**Caenorhabditis elegans CELE_Y69E1A.5 (Phosphatidylethanolamine-binding protein) [Q9XW37]**

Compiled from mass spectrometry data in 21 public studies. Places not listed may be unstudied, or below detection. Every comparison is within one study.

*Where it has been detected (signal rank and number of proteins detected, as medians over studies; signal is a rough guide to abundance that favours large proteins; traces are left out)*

* dauer larva  #510 of 3100 (1 study)
* whole body  #760 of 4700 (5 studies, 140 to 1800)
* whole organism  #930 of 4500 (5 studies, 660 to 3300)
* larva  #840 of 3300 (1 study)
* adult worm  #680 of 2100 (1 study)
* whole animal  #1300 of 4300 (3 studies, 720 to 1400)
* L4 larva  #950 of 1700 (1 study)
* embryo  #1200 of 1900 (1 study)
* young adult  #2200 of 5200 (2 studies, 2100 to 2400)

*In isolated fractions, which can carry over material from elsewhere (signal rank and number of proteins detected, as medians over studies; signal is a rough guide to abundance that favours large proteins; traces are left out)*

* whole-animal lysate, soluble fraction  #780 of 4000 (1 study)

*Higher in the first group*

* single whole adult Caenorhabditis elegans worms; adult day 10 vs adult day 1: 1.5× (n=10)
* single whole adult Caenorhabditis elegans worms; adult day 5 vs adult day 1: 2.1× (n=11)
* whole L1 larvae of Caenorhabditis elegans (wild type N2); UV-B (60 mJ/cm2, 6 h) vs mock treatment: 2× (n=5)
* whole L1 larvae of Caenorhabditis elegans lin-52(n771) mutants; UV-B (60 mJ/cm2, 6 h) vs mock treatment: 1.9× (n=5)
* whole adult C. elegans worms; day 5 vs day 1 of adulthood, wild type: 1.7× (n=4)
* whole adult Caenorhabditis elegans worms fed E. coli HT115; adult day 12 vs adult day 2, both control RNAi: 1.8× (n=5)

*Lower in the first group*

* whole daf-2(e1370) mutant Caenorhabditis elegans larvae; L3 larvae (exiting dauer) vs dauer larvae: 2.7× (n=3)